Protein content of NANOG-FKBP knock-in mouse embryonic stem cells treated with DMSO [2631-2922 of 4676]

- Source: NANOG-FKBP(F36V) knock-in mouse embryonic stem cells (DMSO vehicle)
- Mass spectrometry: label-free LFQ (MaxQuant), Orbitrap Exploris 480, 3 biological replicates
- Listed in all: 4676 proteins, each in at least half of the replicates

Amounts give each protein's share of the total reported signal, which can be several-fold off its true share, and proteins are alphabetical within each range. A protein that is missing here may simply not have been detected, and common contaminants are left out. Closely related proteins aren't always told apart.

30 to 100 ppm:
- Aak1, AP2-associated protein kinase 1 [Q3UHJ0]
- Abcc4, ATP-binding cassette sub-family C member 4 [E9Q236]
- Acadl, Long-chain specific acyl-CoA dehydrogenase, mitochondrial [P51174]
- Acbd3, Golgi resident protein GCP60 [Q8BMP6]
- Acox3, Peroxisomal acyl-coenzyme A oxidase 3 [Q9EPL9]
- Adat2, tRNA-specific adenosine deaminase 2 [Q6P6J0]
- Agrn, Agrin [A2ASQ1]
- Aim2, Interferon-inducible protein AIM2 [Q91VJ1]
- Alad, Delta-aminolevulinic acid dehydratase [P10518]
- Amdhd2, N-acetylglucosamine-6-phosphate deacetylase [Q8JZV7]
- Anapc7, Anaphase-promoting complex subunit 7 [Q9WVM3]
- Ank3, Ankyrin-3 [G5E8K5]
- Ankrd28, Serine/threonine-protein phosphatase 6 regulatory ankyrin repeat subunit A [Q505D1]
- Anxa1, Annexin A1 [P10107]
- Ap3m1, AP-3 complex subunit mu-1 [Q9JKC8]
- Arhgef7, Rho guanine nucleotide exchange factor 7 [Q9ES28]
- Arln, Sarcoplasmic/endoplasmic reticulum calcium ATPase regulator ARLN [Q99M08]
- Armc1, Armadillo repeat-containing protein 1 [Q9D7A8]
- Arvcf, Splicing regulator ARVCF [P98203]
- As3mt, Arsenite methyltransferase [Q91WU5]
- Atp6v0a1, V-type proton ATPase 116 kDa subunit a 1 [Q9Z1G4]
- Atr, Serine/threonine-protein kinase ATR [Q9JKK8]
- Atxn3, Ataxin-3 [Q9CVD2]
- Bak1, Bcl-2 homologous antagonist/killer [O08734]
- Bcl2l13, Bcl-2-like protein 13 [P59017]
- Bdh1, D-beta-hydroxybutyrate dehydrogenase, mitochondrial [Q80XN0]
- Bin2, Bridging integrator 2 [D3Z6Q9]
- Brd3, Bromodomain-containing protein 3 [Q8K2F0]
- Bri3bp, BRI3-binding protein [Q8BXV2]
- Brox, BRO1 domain-containing protein BROX [Q8K2Q7]
- Cadm1, Cell adhesion molecule 1 [Q8R5M8]
- Carhsp1, Calcium-regulated heat stable protein 1 [Q9CR86]
- Casc3, Protein CASC3 [Q8K3W3]
- Cbl, E3 ubiquitin-protein ligase CBL [P22682]
- Cc2d1b, Coiled-coil and C2 domain-containing protein 1B [Q8BRN9]
- Cd38, ADP-ribosyl cyclase/cyclic ADP-ribose hydrolase 1 [P56528]
- Cdc123, Translation initiation factor eIF2 assembly protein [Q8CII2]
- Cdc26, Anaphase-promoting complex subunit CDC26 [Q99JP4]
- Cdc34, Ubiquitin-conjugating enzyme E2 R1 [Q8CFI2]
- Cdc37l1, Hsp90 co-chaperone Cdc37-like 1 [Q9CZP7]
- Cdk5, Cyclin-dependent kinase 5 [P49615]
- Cdkn2aip, CDKN2A-interacting protein [Q8BI72]
- Cep135, Centrosomal protein of 135 kDa [Q6P5D4]
- Cep41, Centrosomal protein of 41 kDa [Q99NF3]
- Cfap20, Cilia- and flagella-associated protein 20 [Q8BTU1]
- Chaf1b, Chromatin assembly factor 1 subunit B [Q9D0N7]
- Chd1, Chromodomain-helicase-DNA-binding protein 1 [P40201]
- Chek1, Serine/threonine-protein kinase Chk1 [O35280]
- Chmp1b1, Charged multivesicular body protein 1B1 [Q99LU0]
- Chmp4c, Charged multivesicular body protein 4c [Q9D7F7]
- Chp1, Calcineurin B homologous protein 1 [P61022]
- Ciao1, Probable cytosolic iron-sulfur protein assembly protein CIAO1 [Q99KN2]
- Clpb, Mitochondrial disaggregase [Q60649]
- Clptm1, Putative lipid scramblase CLPTM1 [Q8VBZ3]
- Cmss1, Protein CMSS1 [Q9CZT6]
- Cnnm2, Metal transporter CNNM2 [Q3TWN3]
- Cnot11, CCR4-NOT transcription complex subunit 11 [Q9CWN7]
- Coil, Coilin [Q5SU73]
- Commd3, COMM domain-containing protein 3 [Q63829]
- Comtd1, Catechol O-methyltransferase domain-containing protein 1 [Q8BIG7]
- Coq9, Ubiquinone biosynthesis protein COQ9, mitochondrial [Q8K1Z0]
- Cotl1, Coactosin-like protein [Q9CQI6]
- Cpox, Oxygen-dependent coproporphyrinogen-III oxidase, mitochondrial [P36552]
- Crmp1, Dihydropyrimidinase-related protein 1 [P97427]
- Crtap, Cartilage-associated protein [Q9CYD3]
- Ctsz, Cathepsin Z [Q9WUU7]
- Dbr1, Lariat debranching enzyme [Q923B1]
- Dcp1a, mRNA-decapping enzyme 1A [Q91YD3]
- Ddx50, ATP-dependent RNA helicase DDX50 [Q99MJ9]
- Ddx51, ATP-dependent RNA helicase DDX51 [Q6P9R1]
- Dhrs4, Dehydrogenase/reductase SDR family member 4 [Q99LB2]
- Dhx8, ATP-dependent RNA helicase DHX8 [A2A4P0]
- Dimt1, Dimethyladenosine transferase [Q9D0D4]
- Dmap1, DNA methyltransferase 1-associated protein 1 [Q9JI44]
- Dnajc17, DnaJ homolog subfamily C member 17 [Q91WT4]
- Dnajc3, DnaJ homolog subfamily C member 3 [Q91YW3]
- Dpf2, Zinc finger protein ubi-d4 [Q61103]
- Dpp4, Dipeptidyl peptidase 4 [P28843]
- Dr1, Protein Dr1 [Q91WV0]
- Ecd, Protein ecdysoneless homolog [Q9CS74]
- Eefsec, Selenocysteine-specific elongation factor [Q9JHW4]
- Ehhadh, Peroxisomal bifunctional enzyme [Q9DBM2]
- Eloa, Elongin-A [Q8CB77]
- Emc2, ER membrane protein complex subunit 2 [Q9CRD2]
- Ensa, Alpha-endosulfine [P60840]
- Epha4, Ephrin type-A receptor 4 [Q03137]
- Exoc3, Exocyst complex component 3 [Q6KAR6]
- Exosc8, Exosome complex component RRP43 [Q9D753]
- Fads2, Acyl-CoA 6-desaturase [Q9Z0R9]
- Fam114a2, Protein FAM114A2 [Q8VE88]
- FAM120A, Constitutive coactivator of PPAR-gamma-like protein 1 [Q6A0A9]
- Fam76b, Protein FAM76B [Q80XP8]
- Far1, Fatty acyl-CoA reductase 1 [Q922J9]
- Fbxo15, F-box only protein 15 [Q9QZN0]
- Fdxr, NADPH:adrenodoxin oxidoreductase, mitochondrial [Q61578]
- Fis1, Mitochondrial fission 1 protein [Q9CQ92]
- Flot1, Flotillin-1 [O08917]
- Flot2, Flotillin-2 [Q60634]
- Fn3krp, Ketosamine-3-kinase [Q8K274]
- Fnbp4, Formin-binding protein 4 [Q6ZQ03]
- Fnta, Protein farnesyltransferase/geranylgeranyltransferase type-1 subunit alpha [Q61239]
- Gadd45gip1, Large ribosomal subunit protein mL64 [Q9CR59]
- Galm, Galactose mutarotase [Q8K157]
- Gclc, Glutamate--cysteine ligase catalytic subunit [P97494]
- Gemin2, Gem-associated protein 2 [Q9CQQ4]
- Gins4, DNA replication complex GINS protein SLD5 [Q99LZ3]
- Gm2a, Ganglioside GM2 activator [Q60648]
- Gnas, Guanine nucleotide-binding protein G(s) subunit alpha isoforms XLas [Q6R0H7]
- Gnl1, Guanine nucleotide-binding protein-like 1 [P36916]
- Gosr2, Golgi SNAP receptor complex member 2 [O35166]
- Gripap1, GRIP1-associated protein 1 [Q8VD04]
- Grk2, Beta-adrenergic receptor kinase 1 [Q99MK8]
- Helz, Probable helicase with zinc finger domain [Q6DFV5]
- Hgs, Hepatocyte growth factor-regulated tyrosine kinase substrate [Q99LI8]
- Htatsf1, 17S U2 SnRNP complex component HTATSF1 [Q8BGC0]
- Icam1, Intercellular adhesion molecule 1 [P13597]
- Inip, SOSS complex subunit C [Q3TXT3]
- Ints11, Integrator complex subunit 11 [Q9CWS4]
- Ints12, Integrator complex subunit 12 [Q9D168]
- Ints4, Integrator complex subunit 4 [Q8CIM8]
- Ints6, Integrator complex subunit 6 [Q6PCM2]
- Itpr1, Inositol 1,4,5-trisphosphate-gated calcium channel ITPR1 [P11881]
- Itsn2, Intersectin-2 [Q9Z0R6]
- Kdm5b, Lysine-specific demethylase 5B [Q80Y84]
- Kif23, Kinesin-like protein KIF23 [E9Q5G3]
- Lama1, Laminin subunit alpha-1 [P19137]
- Lancl1, Glutathione S-transferase LANCL1 [O89112]
- Lgmn, Legumain [O89017]
- Lims1, LIM and senescent cell antigen-like-containing domain protein 1 [Q99JW4]
- Lmf2, Lipase maturation factor 2 [Q8C3X8]
- Lsm12, Protein LSM12 [Q9D0R8]
- Lzic, Protein LZIC [Q8K3C3]
- Magt1, Dolichyl-diphosphooligosaccharide--protein glycosyltransferase subunit MAGT1 [Q9CQY5]
- Maip1, m-AAA protease-interacting protein 1, mitochondrial [Q8BHE8]
- Man2b1, Lysosomal alpha-mannosidase [O09159]
- Mapk14, Mitogen-activated protein kinase 14 [P47811]
- Mavs, Mitochondrial antiviral-signaling protein [Q8VCF0]
- Mcts1, Malignant T-cell-amplified sequence 1 [Q9DB27]
- Mepce, 7SK snRNA methylphosphate capping enzyme [Q8K3A9]
- Metap2, Methionine aminopeptidase 2 [O08663]
- Mettl3, N(6)-adenosine-methyltransferase catalytic subunit METTL3 [Q8C3P7]
- Mink1, Misshapen-like kinase 1 [Q9JM52]
- Mrpl11, Large ribosomal subunit protein uL11m [Q9CQF0]
- Mrpl13, Large ribosomal subunit protein uL13m [Q9D1P0]
- Mrpl16, Large ribosomal subunit protein uL16m [Q99N93]
- Mrpl19, Large ribosomal subunit protein bL19m [Q9D338]
- Mrpl37, Large ribosomal subunit protein mL37 [Q921S7]
- Mrpl46, Large ribosomal subunit protein mL46 [Q9EQI8]
- Mrpl9, Large ribosomal subunit protein bL9m [Q99N94]
- Mrps12, Small ribosomal subunit protein uS12m [O35680]
- Mrps15, Small ribosomal subunit protein uS15m [Q9DC71]
- Mrps7, Small ribosomal subunit protein uS7m [Q80X85]
- Mtmr7, Phosphatidylinositol-3-phosphate phosphatase MTMR7 [Q9Z2C9]
- Mtpap, Poly(A) RNA polymerase, mitochondrial [Q9D0D3]
- Mvp, Major vault protein [Q9EQK5]
- Myo10, Unconventional myosin-X [F8VQB6]
- Myo18a, Unconventional myosin-XVIIIa [Q9JMH9]
- Naa16, N-alpha-acetyltransferase 16, NatA auxiliary subunit [Q9DBB4]
- Nadk2, NAD kinase 2, mitochondrial [Q8C5H8]
- Ncapg2, Condensin-2 complex subunit G2 [Q6DFV1]
- Ndufb9, NADH dehydrogenase [ubiquinone] 1 beta subcomplex subunit 9 [Q9CQJ8]
- Ndufv2, NADH dehydrogenase [ubiquinone] flavoprotein 2, mitochondrial [Q9D6J6]
- Nelfa, Negative elongation factor A [Q8BG30]
- Nelfe, Negative elongation factor E [P19426]
- Niban1, Protein Niban 1 [Q3UW53]
- Nid1, Nidogen-1 [P10493]
- Nme3, Nucleoside diphosphate kinase 3 [Q9WV85]
- Nol7, U3 small nucleolar RNA-associated protein NOL7 [Q9D7Z3]
- Nop9, Nucleolar protein 9 [Q8BMC4]
- Nptn, Neuroplastin [P97300]
- Nsd3, Histone-lysine N-methyltransferase NSD3 [Q6P2L6]
- Nubp1, Cytosolic Fe-S cluster assembly factor NUBP1 [Q9R060]
- Ogfr, Opioid growth factor receptor [Q99PG2]
- Orc1, Origin recognition complex subunit 1 [Q9Z1N2]
- Orc2, Origin recognition complex subunit 2 [Q60862]
- Orc6, Origin recognition complex subunit 6 [Q9WUJ8]
- Osbp, Oxysterol-binding protein 1 [Q3B7Z2]
- Osbpl1a, Oxysterol-binding protein-related protein 1 [Q91XL9]
- Palm3, Paralemmin-3 [A2TJV2]
- Pam16, Mitochondrial import inner membrane translocase subunit TIM16 [Q9CQV1]
- Paox, Peroxisomal N(1)-acetyl-spermine/spermidine oxidase [Q8C0L6]
- Patl1, Protein PAT1 homolog 1 [Q3TC46]
- Pc, Pyruvate carboxylase, mitochondrial [Q05920]
- Pcgf6, Polycomb group RING finger protein 6 [Q99NA9]
- Pcyt2, Ethanolamine-phosphate cytidylyltransferase [Q922E4]
- Pdcd10, Programmed cell death protein 10 [Q8VE70]
- Pdk3, [Pyruvate dehydrogenase (acetyl-transferring)] kinase isozyme 3, mitochondrial [Q922H2]
- Pgm1, Phosphoglucomutase-1 [Q9D0F9]
- Phyh, Phytanoyl-CoA dioxygenase, peroxisomal [O35386]
- Pigs, GPI-anchor transamidase component PIGS [Q6PD26]
- Pik3r2, Phosphatidylinositol 3-kinase regulatory subunit beta [O08908]
- Pik3r4, Phosphoinositide 3-kinase regulatory subunit 4 [Q8VD65]
- Plod1, Procollagen-lysine,2-oxoglutarate 5-dioxygenase 1 [Q9R0E2]
- Pold3, DNA polymerase delta subunit 3 [Q9EQ28]
- Polr1d, DNA-directed RNA polymerases I and III subunit RPAC2 [P97304]
- Polr3c, DNA-directed RNA polymerase III subunit RPC3 [Q9D483]
- Pom121, Nuclear envelope pore membrane protein POM 121 [Q8K3Z9]
- Ppie, Peptidyl-prolyl cis-trans isomerase E [Q9QZH3]
- Ppp4r1, Serine/threonine-protein phosphatase 4 regulatory subunit 1 [Q8K2V1]
- Prc1, Protein regulator of cytokinesis 1 [Q99K43]
- Prcp, Lysosomal Pro-X carboxypeptidase [Q7TMR0]
- Preb, Guanine nucleotide-exchange factor SEC12 [Q9WUQ2]
- Psmc3ip, Homologous-pairing protein 2 homolog [O35047]
- Psme3ip1, PSME3-interacting protein [Q91WE2]
- Ptbp2, Polypyrimidine tract-binding protein 2 [Q91Z31]
- Ptpn1, Tyrosine-protein phosphatase non-receptor type 1 [P35821]
- Ptpn11, Tyrosine-protein phosphatase non-receptor type 11 [P35235]
- Pycr3, Pyrroline-5-carboxylate reductase 3 [Q9DCC4]
- Pygb, Glycogen phosphorylase, brain form [Q8CI94]
- Q3U6N9, UPF0488 protein C8orf33 homolog
- Qtrt1, Queuine tRNA-ribosyltransferase catalytic subunit 1 [Q9JMA2]
- Rab21, Ras-related protein Rab-21 [P35282]
- Racgap1, Rac GTPase-activating protein 1 [Q9WVM1]
- Rai14, Ankycorbin [Q9EP71]
- Ramac, RNA guanine-N7 methyltransferase activating subunit [Q9CQY2]
- Rbm12b2/Rbm12b1, RNA-binding protein 12B-B [Q66JV4]
- Rbm5, RNA-binding protein 5 [Q91YE7]
- Rell1, RELT-like protein 1 [Q8K2J7]
- Rida, 2-iminobutanoate/2-iminopropanoate deaminase [P52760]
- Riok1, Serine/threonine-protein kinase RIO1 [Q922Q2]
- Riox1, Ribosomal oxygenase 1 [Q9JJF3]
- Rnf7, RING-box protein 2 [Q9WTZ1]
- Rngtt, mRNA-capping enzyme [O55236]
- Rraga, Ras-related GTP-binding protein A [Q80X95]
- Rragc, Ras-related GTP-binding protein C [Q99K70]
- S100a13, Protein S100-A13 [P97352]
- Scly, Selenocysteine lyase [Q9JLI6]
- Sec16a, Protein transport protein Sec16A [E9QAT4]
- Sema4d, Semaphorin-4D [O09126]
- Senp1, Sentrin-specific protease 1 [P59110]
- Shc1, SHC-transforming protein 1 [P98083]
- Slc12a2, Solute carrier family 12 member 2 [P55012]
- Slc1a5, Neutral amino acid transporter B(0) [P51912]
- Slc25a22, Mitochondrial glutamate carrier 1 [Q9D6M3]
- Slu7, Pre-mRNA-splicing factor SLU7 [Q8BHJ9]
- Smchd1, Structural maintenance of chromosomes flexible hinge domain-containing protein 1 [Q6P5D8]
- Snap29, Synaptosomal-associated protein 29 [Q9ERB0]
- Spout1, 28S rRNA (uridine-N(3))-methyltransferase [Q3UHX9]
- Srsf4, Serine/arginine-rich splicing factor 4 [Q8VE97]
- Ssr4, Translocon-associated protein subunit delta [Q62186]
- Svil, Supervillin [Q8K4L3]
- Syf2, Pre-mRNA-splicing factor SYF2 [Q9D198]
- Taf9, Transcription initiation factor TFIID subunit 9 [Q8VI33]
- Tars2, Threonine--tRNA ligase, mitochondrial [Q3UQ84]
- Tbcc, Tubulin-specific chaperone C [Q8VCN9]
- Tbl1xr1, F-box-like/WD repeat-containing protein TBL1XR1 [Q8BHJ5]
- Tead1/Tead3/Tead2, Transcriptional enhancer factor TEF-1 [P30051]
- Tfe3, Transcription factor E3 [Q64092]
- Tfip11, Tuftelin-interacting protein 11 [Q9ERA6]
- Thg1l, Probable tRNA(His) guanylyltransferase [Q9CY52]
- Thoc3, THO complex subunit 3 [Q8VE80]
- Ticrr, Treslin [Q8BQ33]
- Timm9, Mitochondrial import inner membrane translocase subunit Tim9 [Q9WV98]
- Tinf2, TERF1-interacting nuclear factor 2 [Q9QXG9]
- Tlk1, Serine/threonine-protein kinase tousled-like 1 [Q8C0V0]
- Tmed1, Transmembrane emp24 domain-containing protein 1 [Q3V009]
- Tom1, Target of Myb1 membrane trafficking protein [O88746]
- Top2b, DNA topoisomerase 2-beta [Q64511]
- Tp53bp1, TP53-binding protein 1 [P70399]
- Trappc3, Trafficking protein particle complex subunit 3 [O55013]
- Trim33, E3 ubiquitin-protein ligase TRIM33 [Q99PP7]
- Trub1, Pseudouridylate synthase TRUB1 [Q8C0D0]
- Tsen15, tRNA-splicing endonuclease subunit Sen15 [Q8R3W5]
- Tsen34, tRNA-splicing endonuclease subunit Sen34 [Q8BMZ5]
- Ttf2, Transcription termination factor 2 [Q5NC05]
- Tut1, Speckle targeted PIP5K1A-regulated poly(A) polymerase [Q8R3F9]
- Uba5, Ubiquitin-like modifier-activating enzyme 5 [Q8VE47]
- Ube2c, Ubiquitin-conjugating enzyme E2 C [Q9D1C1]
- Ube2o, (E3-independent) E2 ubiquitin-conjugating enzyme UBE2O [Q6ZPJ3]
- Ufd1, Ubiquitin recognition factor in ER-associated degradation protein 1 [P70362]
- Unc45a, Protein unc-45 homolog A [Q99KD5]
- Usp19, Ubiquitin carboxyl-terminal hydrolase 19 [Q3UJD6]
- Vac14, Protein VAC14 homolog [Q80WQ2]
- Vamp3, Vesicle-associated membrane protein 3 [P63024]
- Vcpip1, Deubiquitinating protein VCPIP1 [Q8CDG3]
- Vma12, Vacuolar ATPase assembly protein VMA12 [Q5SYH2]
- Vps13c, Intermembrane lipid transfer protein VPS13C [Q8BX70]
- Vps36, Vacuolar protein-sorting-associated protein 36 [Q91XD6]
- Vps72, Vacuolar protein sorting-associated protein 72 homolog [Q62481]
- Washc4, WASH complex subunit 4 [Q3UMB9]
- Wdr70, WD repeat-containing protein 70 [Q3TWF6]
- Yars2, Tyrosine--tRNA ligase, mitochondrial [Q8BYL4]
- Zbtb8os, Protein archease [Q505B7]
- Zc2hc1a, Zinc finger C2HC domain-containing protein 1A [Q8BJH1]
- Znf106, Zinc finger protein 106 [O88466]
- Znf219, Zinc finger protein 219 [Q6IQX8]
- Znf512, Zinc finger protein 512 [Q69Z99]
- Znf532, Zinc finger protein 532 [Q6NXK2]
- Znf568, Zinc finger protein 568 [E9PYI1]
- Znf771, Zinc finger protein 771 [Q8BJ90]
- Zng1, Zinc-regulated GTPase metalloprotein activator 1 [Q8VEH6]
- Zscan10, Zinc finger and SCAN domain-containing protein 10 [Q3URR7]